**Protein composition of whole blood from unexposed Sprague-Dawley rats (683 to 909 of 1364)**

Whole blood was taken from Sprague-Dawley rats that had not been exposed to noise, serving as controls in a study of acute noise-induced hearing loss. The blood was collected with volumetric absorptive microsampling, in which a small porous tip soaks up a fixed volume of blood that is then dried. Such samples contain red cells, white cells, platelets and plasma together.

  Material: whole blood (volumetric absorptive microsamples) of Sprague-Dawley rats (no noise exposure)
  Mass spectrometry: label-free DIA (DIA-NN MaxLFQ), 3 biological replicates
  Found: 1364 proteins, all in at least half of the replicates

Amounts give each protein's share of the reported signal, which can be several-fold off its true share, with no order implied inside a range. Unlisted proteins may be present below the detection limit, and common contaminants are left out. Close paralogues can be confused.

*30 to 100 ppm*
AABR07016623.1; Abcb10; Acsl5; Actr2; Agpat5; Anxa7; Blvra; C10h17orf99; C1r; C9; Cap1; Cdipt; Ceacam1; Ctsg; Cyba; Ddost; Ddx3y; Dnajc5; Ecm1; Eif2s1; Eif3a; Emc1; Epb41l2; Erlin2.
Erp29; Fyb1; Ganab; Gnaq; Gnb1; Hadhb; Hm13; Hmgb1; Hras; Hyou1; Inhca; Ist1; Itga2; Itgax; Lamp2; Lbr; Letm1; Lgals3bp; Lrrc59; M6pr; Marcksl1; Mcu; Mob4; Myct1.
Myo18a; Nars1; Nlrx1; Nomo1; Ogdh; P2rx1; Pcbp2; Pdia4; Pebp1; Pgp; Pip4k2a; Ppp1r12a; Prkca; Prkcq; Psma4; Psmb1; Psmb3; Psmd4; Psmd5; Rab7a; Rassf2; Reep2; Rmdn3; Rpl35a.
Rps10; Scamp1; Sdf2l1; Skap2; Slc44a2; Smtn; Snx22; Src; Ssr4; Stx4; Syncrip; Sytl4; Tgfb1i1; Thy1; Tmc6; Tmed5; Tmod1; Trim58; Tuba8; Ube2l3; Ubr4; Utrn; Vcl; Xpo7.
Ywhaq.

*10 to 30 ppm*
Abcc5; Ache; Aifm1; Ak2; Aldh3a2; Arf3/Arf1; Arf6; Arpc3; Arpc4; Atic; Atp5mg; C1s; C2h1orf162; C5.
Cad; Cass4; Cd151; Cd200r1; Cd38; Chchd3; Chmp5; Chmp6; Clca5; Cmpk2; Cnst; Cox6b1; Cpne1; Ctps1.
Cyc1; Ddx5; Dlst; Dnajc13; Dynll1; Eif2s2; Eif3e; Eif3f; Emc2; ENSRNOG00000063707; Eps15; Esam; F12; F13a1.
Fas; Fasn; Fcho2; Galnt2; Gclc; Glg1; Gng12; Hbq1b; Hsd17b12; Ifit1bl; Igfbp5; Impdh2; Ipo7; Iqsec1.
Itih1; Jmy; Klc4; Manf; Marchf8; Mdh1; Metap2; Mgst1; Mmp9; Myo1c; Myo1g; Napa; Ndufs3; Ndufs7.
Opa1; Park7; Pck2; Pdlim7; Pdxp; Pgd; Pla1a; Plxna4; Prdx6; Psma6; Psmc2; Psmc4; Ptges3; Ptpra.
Rab21; Rab27a; Rab3d; Rell1; Rpl27; Rrbp1; Rsu1; Samm50; Serpina4; Serping1; Slc12a2; Slc1a5; Slc25a1; Slc25a13.
Slk; Specc1; Spp2; Stat5b; Stip1; Stk10; Stk4; Strip1; Strn; Stxbp5; Sun2; Tap2; Tbxas1; Tes.
Tesc; Tgfbi; Tkt; Tm9sf2; Tmc8; Tmcc2; Tmem43; Tor1aip2; Ubac1; Ube2d3/Ube2d2; Unc13d; Upf3b; Usp15; Usp5.
Vapb; Wdr1; Ywhab; Ywhae.